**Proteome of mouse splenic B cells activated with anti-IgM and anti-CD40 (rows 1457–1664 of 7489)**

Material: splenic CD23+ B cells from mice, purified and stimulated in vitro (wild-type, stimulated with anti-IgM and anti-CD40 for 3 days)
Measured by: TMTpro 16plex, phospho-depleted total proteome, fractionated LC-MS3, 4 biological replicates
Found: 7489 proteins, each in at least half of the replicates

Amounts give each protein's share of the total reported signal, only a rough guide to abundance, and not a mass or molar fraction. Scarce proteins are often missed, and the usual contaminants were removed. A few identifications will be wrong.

| Rank | Gene name | Name | Share (%) |
| --- | --- | --- | --- |
| 1457 | Ubqln1 | Ubiquilin-1 | 0.02 |
| 1458 | Cyfip1 | Cytoplasmic FMR1-interacting protein 1 | 0.02 |
| 1459 | 9930111J21Rik1 | RIKEN cDNA 9930111J21 gene 1 | 0.02 |
| 1460 | Exoc5 | Exocyst complex component 5 | 0.02 |
| 1461 | Papola | Poly(A) polymerase alpha | 0.02 |
| 1462 | Zfp106 | Zinc finger protein 106 | 0.02 |
| 1463 | Hectd3 | E3 ubiquitin-protein ligase HECTD3 | 0.02 |
| 1464 | Aff3 | AF4/FMR2 family member 3 | 0.02 |
| 1465 | Inpp5f | Phosphatidylinositide phosphatase SAC2 | 0.02 |
| 1466 | Mrpl37 | Large ribosomal subunit protein mL37 | 0.02 |
| 1467 | Wdr18 | WD repeat-containing protein 18 | 0.02 |
| 1468 | Actl6a | Actl6a protein | 0.02 |
| 1469 | Ttf1 | Transcription termination factor 1 | 0.02 |
| 1470 | Hmgcs1 | Hydroxymethylglutaryl-CoA synthase, cytoplasmic | 0.02 |
| 1471 | Suz12 | Polycomb protein Suz12 | 0.02 |
| 1472 | Gle1 | mRNA export factor GLE1 | 0.02 |
| 1473 | Smarca2 | Probable global transcription activator SNF2L2 | 0.02 |
| 1474 | Traf3ip3 | TRAF3-interacting JNK-activating modulator | 0.02 |
| 1475 | Tk1 | Thymidine kinase | 0.019 |
| 1476 | Fkbp5 | Peptidyl-prolyl cis-trans isomerase FKBP5 | 0.019 |
| 1477 | Lasp1 | LIM and SH3 domain protein 1 | 0.019 |
| 1478 | Ap1g2 | AP-1 complex subunit gamma-like 2 | 0.019 |
| 1479 | Ankrd17 | Ankyrin repeat domain-containing protein 17 | 0.019 |
| 1480 | Kmo | Kynurenine 3-monooxygenase | 0.019 |
| 1481 | Unc13d | Protein unc-13 homolog D | 0.019 |
| 1482 | Osbpl9 | Oxysterol-binding protein | 0.019 |
| 1483 | Parp2 | Poly [ADP-ribose] polymerase 2 | 0.019 |
| 1484 | Rmcs1 | MHC class II antigen beta chain | 0.019 |
| 1485 | Atp11c | Phospholipid-transporting ATPase | 0.019 |
| 1486 | Fancd2 | Fanconi anemia group D2 protein homolog | 0.019 |
| 1487 | Ppp2r2a | Serine/threonine-protein phosphatase 2A 55 kDa regulatory subunit B | 0.019 |
| 1488 | Prim1 | DNA primase | 0.019 |
| 1489 | Themis2 | Protein THEMIS2 | 0.019 |
| 1490 | Crnkl1 | Crooked neck-like protein 1 | 0.019 |
| 1491 | Rabgap1l | Rab GTPase-activating protein 1-like | 0.019 |
| 1492 | Mtmr14 | Phosphatidylinositol-3,5-bisphosphate 3-phosphatase MTMR14 | 0.019 |
| 1493 | Sec23ip | Sec23 interacting protein | 0.019 |
| 1494 | Psmd14 | 26S proteasome non-ATPase regulatory subunit 14 | 0.019 |
| 1495 | Srbd1 | S1 RNA-binding domain-containing protein 1 | 0.019 |
| 1496 | Tnrc6b | Trinucleotide repeat-containing gene 6B protein | 0.019 |
| 1497 | Kif22 | Kinesin-like protein KIF22 | 0.019 |
| 1498 | Psma3 | Proteasome subunit alpha type | 0.019 |
| 1499 | Mier1 | Mesoderm induction early response protein 1 | 0.019 |
| 1500 | Snw1 | SNW domain-containing protein 1 | 0.019 |
| 1501 | Naa25 | N-alpha-acetyltransferase 25, NatB auxiliary subunit | 0.019 |
| 1502 | Cog3 | Component of oligomeric Golgi complex 3 | 0.019 |
| 1503 | Pcf11 | Pre-mRNA cleavage complex 2 protein Pcf11 | 0.019 |
| 1504 | Gnl2 | Nucleolar GTP-binding protein 2 | 0.019 |
| 1505 | Utp4 | U3 small nucleolar RNA-associated protein 4 homolog | 0.019 |
| 1506 | Trappc12 | Trafficking protein particle complex subunit 12 | 0.019 |
| 1507 | Pdlim5 | PDZ and LIM domain protein 5 | 0.019 |
| 1508 | Cbx5 | Chromobox protein homolog 5 | 0.019 |
| 1509 | Adh5 | Alcohol dehydrogenase class-3 | 0.019 |
| 1510 | Vdac2 | Outer mitochondrial membrane protein porin 2 | 0.019 |
| 1511 | Bpnt1 | 3'(2'),5'-bisphosphate nucleotidase 1 | 0.019 |
| 1512 | Hivep3 | Transcription factor HIVEP3 | 0.019 |
| 1513 | Idh1 | Isocitrate dehydrogenase [NADP] cytoplasmic | 0.019 |
| 1514 | Sacm1l | Phosphatidylinositol-3-phosphatase SAC1 | 0.019 |
| 1515 | Mif | Macrophage migration inhibitory factor | 0.019 |
| 1516 | Lrch1 | Calponin-homology (CH) domain-containing protein | 0.019 |
| 1517 | Acox3 | Peroxisomal acyl-coenzyme A oxidase 3 | 0.019 |
| 1518 | Fus | RNA-binding protein FUS | 0.019 |
| 1519 | Gabpa | GA-binding protein alpha chain | 0.019 |
| 1520 | Letm1 | Mitochondrial proton/calcium exchanger protein | 0.019 |
| 1521 | Tle3 | Transducin-like enhancer protein 3 | 0.019 |
| 1522 | Psma7 | Proteasome subunit alpha type | 0.019 |
| 1523 | Xpnpep1 | Xaa-Pro aminopeptidase 1 | 0.019 |
| 1524 | Arid4a | AT-rich interactive domain-containing protein 4A | 0.019 |
| 1525 | Septin6 | Septin-6 | 0.019 |
| 1526 | Sephs1 | Selenide, water dikinase 1 | 0.019 |
| 1527 | Tax1bp1 | Tax1-binding protein 1 homolog | 0.019 |
| 1528 | Prdx5 | Peroxiredoxin-5, mitochondrial | 0.019 |
| 1529 | Fis1 | Mitochondrial fission 1 protein | 0.019 |
| 1530 | Nbn | Nibrin | 0.019 |
| 1531 | Rapgef6 | Rap guanine nucleotide exchange factor (GEF) 6 | 0.019 |
| 1532 | Septin2 | Septin-2 | 0.019 |
| 1533 | Chordc1 | Cysteine and histidine-rich domain-containing protein 1 | 0.019 |
| 1534 | Mdh1 | Malate dehydrogenase, cytoplasmic | 0.019 |
| 1535 | Acap2 | Arf-GAP with coiled-coil, ANK repeat and PH domain-containing protein 2 | 0.019 |
| 1536 | Acot2 | Acyl-coenzyme A thioesterase 2, mitochondrial | 0.019 |
| 1537 | Thop1 | Thimet oligopeptidase | 0.019 |
| 1538 | Ak3 | GTP:AMP phosphotransferase AK3, mitochondrial | 0.019 |
| 1539 | Mipep | Mitochondrial intermediate peptidase | 0.019 |
| 1540 | Rin3 | Ras and Rab interactor 3 | 0.019 |
| 1541 | Apip | Methylthioribulose-1-phosphate dehydratase | 0.019 |
| 1542 | Dhx16 | RNA helicase | 0.019 |
| 1543 | Mogs | Mannosyl-oligosaccharide glucosidase | 0.019 |
| 1544 | Gpatch1 | G patch domain-containing protein 1 | 0.019 |
| 1545 | Srek1 | Splicing regulatory glutamine/lysine-rich protein 1 | 0.019 |
| 1546 | Cwf19l2 | CWF19-like protein 2 | 0.019 |
| 1547 | Impa1 | Inositol-1-monophosphatase | 0.019 |
| 1548 | Sh2d3c | SH2 domain-containing protein 3C | 0.019 |
| 1549 | Anxa7 | Annexin | 0.019 |
| 1550 | Ccz1 | Vacuolar fusion protein CCZ1 homolog | 0.019 |
| 1551 | Ndufaf7 | Protein arginine methyltransferase NDUFAF7, mitochondrial | 0.019 |
| 1552 | Rassf2 | Ras association domain-containing protein 2 | 0.019 |
| 1553 | Ptpa | Serine/threonine-protein phosphatase 2A activator | 0.019 |
| 1554 | Hmox2 | Heme oxygenase | 0.019 |
| 1555 | Tubgcp3 | Gamma-tubulin complex component | 0.019 |
| 1556 | Sugp1 | SURP and G-patch domain-containing protein 1 | 0.019 |
| 1557 | Tlr7 | Toll like receptor 7 | 0.019 |
| 1558 | Sorl1 | Sortilin-related receptor | 0.019 |
| 1559 | Gtf2e2 | General transcription factor IIE subunit 2 | 0.019 |
| 1560 | Tmed10 | Transmembrane emp24 domain-containing protein 10 | 0.019 |
| 1561 | Ncaph | Condensin complex subunit 2 | 0.019 |
| 1562 | Rngtt | mRNA-capping enzyme | 0.019 |
| 1563 | Twf2 | Twinfilin-2 | 0.019 |
| 1564 | Fam98b | Protein FAM98B | 0.019 |
| 1565 | Heatr3 | HEAT repeat-containing protein 3 | 0.019 |
| 1566 | Agk | Acylglycerol kinase, mitochondrial | 0.019 |
| 1567 | Wiz | Protein Wiz | 0.019 |
| 1568 | Trmt2a | tRNA (uracil-5-)-methyltransferase homolog A | 0.019 |
| 1569 | Psmd7 | 26S proteasome non-ATPase regulatory subunit 7 | 0.019 |
| 1570 | Mrps27 | Small ribosomal subunit protein mS27 | 0.019 |
| 1571 | Ezh2 | Histone-lysine N-methyltransferase EZH2 | 0.019 |
| 1572 | Sar1a | GTP-binding protein SAR1a | 0.019 |
| 1573 | Fam114a2 | Protein FAM114A2 | 0.019 |
| 1574 | Rpap3 | RNA polymerase II-associated protein 3 | 0.019 |
| 1575 | Dync1li2 | Cytoplasmic dynein 1 light intermediate chain 2 | 0.019 |
| 1576 | Csnk2a2 | Protein kinase domain-containing protein | 0.019 |
| 1577 | Skp1 | S-phase kinase-associated protein 1 | 0.019 |
| 1578 | Hibch | 3-hydroxyisobutyryl-CoA hydrolase, mitochondrial | 0.019 |
| 1579 | Marcksl1 | MARCKS-related protein | 0.019 |
| 1580 | Pgm2 | Phosphopentomutase | 0.019 |
| 1581 | Eif3g | Eukaryotic translation initiation factor 3 subunit G | 0.019 |
| 1582 | Utp3 | Something about silencing protein 10 | 0.019 |
| 1583 | Hook3 | Protein Hook homolog 3 | 0.018 |
| 1584 | Slu7 | Pre-mRNA-splicing factor SLU7 | 0.018 |
| 1585 | Rpa3 | Replication protein A 14 kDa subunit | 0.018 |
| 1586 | Psmd13 | 26S proteasome non-ATPase regulatory subunit 13 | 0.018 |
| 1587 | Vdac3 | Voltage-dependent anion-selective channel protein 3 | 0.018 |
| 1588 | Calcoco1 | Calcium-binding and coiled-coil domain-containing protein 1 | 0.018 |
| 1589 | Kmt2a | Histone-lysine N-methyltransferase 2A | 0.018 |
| 1590 | Psmb4 | Proteasome subunit beta type-4 | 0.018 |
| 1591 | Uqcrc1 | Cytochrome b-c1 complex subunit 1, mitochondrial | 0.018 |
| 1592 | Dazap1 | DAZ-associated protein 1 | 0.018 |
| 1593 | Stx5 | Syntaxin-5 | 0.018 |
| 1594 | Wdr6 | tRNA (34-2'-O)-methyltransferase regulator WDR6 | 0.018 |
| 1595 | Napa | Alpha-soluble NSF attachment protein | 0.018 |
| 1596 | Hmgcl | Hydroxymethylglutaryl-CoA lyase, mitochondrial | 0.018 |
| 1597 | Zc3h15 | Zinc finger CCCH domain-containing protein 15 | 0.018 |
| 1598 | Rasa2 | Ras GTPase-activating protein 2 | 0.018 |
| 1599 | Kri1 | Protein KRI1 homolog | 0.018 |
| 1600 | Map2k1 | Mitogen activated protein kinase kinase 1 | 0.018 |
| 1601 | Incenp | Inner centromere protein | 0.018 |
| 1602 | Qrsl1 | Glutamyl-tRNA(Gln) amidotransferase subunit A, mitochondrial | 0.018 |
| 1603 | Nelfa | HDAg domain-containing protein | 0.018 |
| 1604 | Arid4b | AT-rich interactive domain-containing protein 4B | 0.018 |
| 1605 | Reps1 | RalBP1-associated Eps domain-containing protein 1 | 0.018 |
| 1606 | Ddx47 | Probable ATP-dependent RNA helicase DDX47 | 0.018 |
| 1607 | Emd | Emerin | 0.018 |
| 1608 | Psme3 | Proteaseome (Prosome, macropain) 28 subunit, 3 | 0.018 |
| 1609 | Pars2 | Probable proline--tRNA ligase, mitochondrial | 0.018 |
| 1610 | Ndufv1 | NADH dehydrogenase [ubiquinone] flavoprotein 1, mitochondrial | 0.018 |
| 1611 | Ighd | Immunoglobulin heavy constant delta | 0.018 |
| 1612 | Ints9 | Integrator complex subunit 9 | 0.018 |
| 1613 | Pi4kb | Phosphatidylinositol 4-kinase beta | 0.018 |
| 1614 | Dpf2 | Zinc finger protein ubi-d4 | 0.018 |
| 1615 | Ywhab | 14-3-3 protein beta/alpha | 0.018 |
| 1616 | Hprt1 | Hypoxanthine-guanine phosphoribosyltransferase | 0.018 |
| 1617 | Sbds | Ribosome maturation protein SBDS | 0.018 |
| 1618 | Exoc7 | Exocyst complex component 7 | 0.018 |
| 1619 | Abcf3 | ATP-binding cassette sub-family F member 3 | 0.018 |
| 1620 | Gatd3 | Glutamine amidotransferase-like class 1 domain-containing protein 3, mitochondrial | 0.018 |
| 1621 | Ppp6c | Serine/threonine-protein phosphatase 6 catalytic subunit | 0.018 |
| 1622 | Irf4 | Interferon regulatory factor 4 | 0.018 |
| 1623 | Suclg1 | Succinate--CoA ligase [ADP/GDP-forming] subunit alpha, mitochondrial | 0.018 |
| 1624 | Cherp | Calcium homeostasis endoplasmic reticulum protein | 0.018 |
| 1625 | Ndc80 | Kinetochore protein NDC80 homolog | 0.018 |
| 1626 | Tcea1 | Uncharacterized protein | 0.018 |
| 1627 | Birc2 | Baculoviral IAP repeat-containing protein 2 | 0.018 |
| 1628 | Sh3glb2 | Endophilin-B2 | 0.018 |
| 1629 | H2-K1 | MHC class I antigen | 0.018 |
| 1630 | Tsr1 | Pre-rRNA-processing protein TSR1 homolog | 0.018 |
| 1631 | Cog6 | Conserved oligomeric Golgi complex subunit 6 | 0.018 |
| 1632 | Parvg | Gamma-parvin | 0.018 |
| 1633 | Dnajc3 | DnaJ homolog subfamily C member 3 | 0.018 |
| 1634 | Pacs1 | Phosphofurin acidic cluster sorting protein 1 | 0.018 |
| 1635 | Adk | Adenosine kinase | 0.018 |
| 1636 | Rnpep | Aminopeptidase B | 0.018 |
| 1637 | Gmip | GEM-interacting protein | 0.018 |
| 1638 | Fn1 | Fibronectin | 0.018 |
| 1639 | Atp5po | ATP synthase peripheral stalk subunit OSCP, mitochondrial | 0.018 |
| 1640 | Stap1 | Signal-transducing adaptor protein 1 | 0.018 |
| 1641 | Hdac7 | Histone deacetylase 7 | 0.018 |
| 1642 | Cycs | Cytochrome c, somatic | 0.018 |
| 1643 | Seh1l | Nucleoporin SEH1 | 0.018 |
| 1644 | Foxred1 | FAD-dependent oxidoreductase domain-containing protein 1 | 0.018 |
| 1645 | Prex1 | Phosphatidylinositol-3,4, 5-trisphosphate-dependent Rac exchange factor 1 | 0.018 |
| 1646 | Uba3 | NEDD8-activating enzyme E1 catalytic subunit | 0.018 |
| 1647 | Osgep | Probable tRNA N6-adenosine threonylcarbamoyltransferase | 0.018 |
| 1648 | Dbnl | Drebrin-like protein | 0.018 |
| 1649 | Mat2a | S-adenosylmethionine synthase | 0.018 |
| 1650 | Tsnax | Translin-associated protein X | 0.018 |
| 1651 | Ccnt1 | Cyclin-T1 | 0.018 |
| 1652 | Pus7 | Pseudouridylate synthase 7 homolog | 0.018 |
| 1653 | Inppl1 | Phosphatidylinositol 3,4,5-trisphosphate 5-phosphatase 2 | 0.018 |
| 1654 | Hbs1l | HBS1-like protein | 0.018 |
| 1655 | Drg2 | Developmentally-regulated GTP-binding protein 2 | 0.018 |
| 1656 | Carmil2 | Capping protein, Arp2/3 and myosin-I linker protein 2 | 0.018 |
| 1657 | Aip | AH receptor-interacting protein | 0.018 |
| 1658 | Spg11 | Spatacsin | 0.018 |
| 1659 | Sh3bp1 | SH3 domain-binding protein 1 | 0.018 |
| 1660 | Jak3 | Tyrosine-protein kinase JAK3 | 0.018 |
| 1661 | Ift140 | Intraflagellar transport protein 140 homolog | 0.018 |
| 1662 | Mdc1 | Mediator of DNA damage checkpoint protein 1 | 0.018 |
| 1663 | Kpna6 | Importin subunit alpha | 0.018 |
| 1664 | Os9 | Protein OS-9 | 0.018 |